# Osbpl10, Oxysterol-binding protein-related protein 10 in Mus musculus

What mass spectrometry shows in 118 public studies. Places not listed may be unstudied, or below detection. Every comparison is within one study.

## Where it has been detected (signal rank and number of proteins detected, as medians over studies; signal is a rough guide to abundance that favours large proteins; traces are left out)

• MIN6 cells — rank 510 of 8300 (1 study)
• mini-oocytes — rank 1200 of 6000 (1 study)
• full-grown oocytes — rank 1200 of 4200 (1 study)
• nucleus accumbens — rank 2000 of 5400 (1 study)
• round spermatids — rank 2100 of 5200 (1 study)
• thymus — rank 2800 of 7900 (2 studies, 2100 to 3600)
• nucleus pulposus — rank 2100 of 4300 (1 study)
• kidney tubules — rank 2500 of 6100 (2 studies, 2400 to 2700)
• thalamus — rank 3100 of 8800 (1 study)
• microglia — rank 2900 of 6700 (4 studies, 2000 to 5400)
• frontal cortex — rank 2600 of 5400 (2 studies, 2000 to 3100)
• pancreatic islets — rank 3400 of 8500 (2 studies, 2300 to 4600)
• spinal cord macrophages — rank 3500 of 8400 (1 study)
• oocytes — rank 2300 of 3700 (1 study)
• thoracic aorta — rank 3400 of 7900 (1 study)
• striatum — rank 3100 of 6500 (5 studies, 3100 to 3800)
• prefrontal cortex — rank 3100 of 6200 (3 studies, 2300 to 3800)
• jejunum — rank 3400 of 7600 (2 studies, 2300 to 4500)
• lung — rank 3400 of 7400 (4 studies, 2000 to 6300)
• brain — rank 3200 of 6600 (21 studies, middle half 2600 to 3700)
• cerebral cortex — rank 3300 of 6600 (7 studies, 2300 to 4600)
• hippocampus — rank 3000 of 5700 (12 studies, middle half 2700 to 3300)
• kidney glomerulus — rank 3800 of 8800 (1 study)
• retina — rank 3500 of 6500 (2 studies, 3000 to 4000)
• embryonic stem cells — rank 3300 of 5700 (5 studies, 2700 to 4200)
• corpus callosum — rank 3200 of 5100 (2 studies, 2500 to 3800)
• MII oocytes — rank 3300 of 5200 (2 studies, 3100 to 3500)
• late 1-cell embryo — rank 3300 of 5200 (2 studies, 3000 to 3600)
• bEnd.3 cells — rank 3400 of 5600 (1 study)
• epididymal white adipose tissue — rank 3800 of 6700 (2 studies, 2700 to 4900)
• cortical neurons — rank 4300 of 8600 (1 study)
• embryonic fibroblasts — rank 4100 of 7700 (2 studies, 3400 to 4800)
• testis — rank 4300 of 8400 (3 studies, 2000 to 5400)
• liver — rank 4600 of 8700 (4 studies, 3700 to 7000)
• hypothalamus — rank 4200 of 7100 (3 studies, 3800 to 4200)
• glomeruli — rank 5000 of 9700 (1 study)
• primary neurons — rank 4900 of 9200 (1 study)
• cerebellum — rank 4300 of 6800 (2 studies)
• colon — rank 5000 of 9400 (2 studies, 4000 to 6100)
• somites — rank 4700 of 7500 (1 study)
• intestinal epithelial cells — rank 4800 of 7300 (1 study)
• anterior presomitic mesoderm — rank 5000 of 7500 (1 study)
• podocytes — rank 5000 of 7400 (1 study)
• hippocampal neurons — rank 5200 of 8000 (1 study)
• colon epithelial cells — rank 5100 of 7700 (1 study)
• stomach — rank 5100 of 7700 (1 study)
• posterior presomitic mesoderm — rank 5100 of 7400 (1 study)
• kidney — rank 5500 of 7900 (3 studies, 3000 to 6000)

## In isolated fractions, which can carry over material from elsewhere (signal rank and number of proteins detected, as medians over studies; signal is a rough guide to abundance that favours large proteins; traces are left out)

• cerebral cortex, synaptosomes — rank 2400 of 8100 (1 study)

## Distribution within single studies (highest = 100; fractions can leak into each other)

• striatum 100, frontal cortex 92, tectum 89, hippocampus 86, down to cerebellum 45

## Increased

• C2C12 mouse myotubes; T-cadherin siRNA vs control siRNA: 1.5× (n=4)
• 46C mouse embryonic stem cells; 2i + LIF medium vs serum + LIF medium: 1.7× (n=2)
• oocytes isolated from mouse ovaries; postnatal day 5 vs day 2: 2× (n=6)
• oocytes isolated from mouse ovaries; postnatal day 10 vs day 5: 1.5× (n=6)

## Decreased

• EpCAM+ colonic epithelial cells sorted from distal colon of C57BL/6 mice; wild-type C. rodentium-attached cells (6 dpi) vs uninfected: 1.5× (n=3)
• EpCAM+ colonic epithelial cells sorted from distal colon of C57BL/6 mice; CRM12 C. rodentium-attached cells (6 dpi) vs uninfected: 1.6× (n=3)
• mouse embryonic fibroblasts and early iPSC colonies during reprogramming with Yamanaka factors; CYLD-deficient vs wild-type, day 3 of reprogramming: 2.3× (n=3)
• liver of mice; liver-specific Lonp1 knockout vs wild type: 4.5× (n=3)
• pancreatic islets of female mice; beta-cell Vps41 knockout vs floxed control: 1.6× (n=3)
• proximal colon of mice; treated vs untreated: 1.9× (n=8)
• testes of adult mice; Mov10l1 conditional knockout vs littermate control: 4.4× (n=5)

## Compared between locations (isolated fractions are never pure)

• Mus musculus; cerebellum vs frontal cortex: 2.1× lower (n=8)
• Mus musculus; kidney vs brain: 1.3× lower (n=2)
• Mus musculus; liver vs brain: 2.2× lower (n=2)

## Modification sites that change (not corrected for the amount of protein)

• S203 phosphorylation (S4R1M9): mouse embryonic stem cells (E14TG2a) differentiated towards epiblast-like cells; 72 h of epiblast-like cell induction vs untreated: quantified only in 0 min (n=4)
• S211 phosphorylation (S4R1M9): isolated pancreatic islets of mice; norepinephrine (30 min) vs untreated: 1.4× lower (n=3)
• S225 phosphorylation (S4R1M9): hippocampus of 4-week-old mice; TrkC D240A;D242A knock-in vs wild type: 1.4× higher (n=4)
• S32 phosphorylation (S4R1M9): mouse embryonic stem cells (E14TG2a) differentiated towards epiblast-like cells; 72 h of epiblast-like cell induction vs untreated: 3.3× lower (n=4)
• S32 phosphorylation (S4R1M9): Erk1-knockout, Erk2-null mouse embryonic stem cells expressing analogue-sensitive Erk2 Q103A and inducible cRAF-ErT2; 4OHT induction of cRAF-ErT2 (2 h) vs non-induced, both with DMSO: 1.5× lower (n=3)
• S32 phosphorylation (S4R1M9): Erk1-knockout, Erk2-null mouse embryonic stem cells expressing analogue-sensitive Erk2 Q103A and inducible cRAF-ErT2; 1-NM-PP1 vs DMSO pretreatment, both with 4OHT induction: 1.4× higher (n=3)
• S56 phosphorylation (S4R1M9): cortex of 4-6 week-old mice; TrkC D240A;D242A knock-in vs wild type: 1.4× higher (n=4)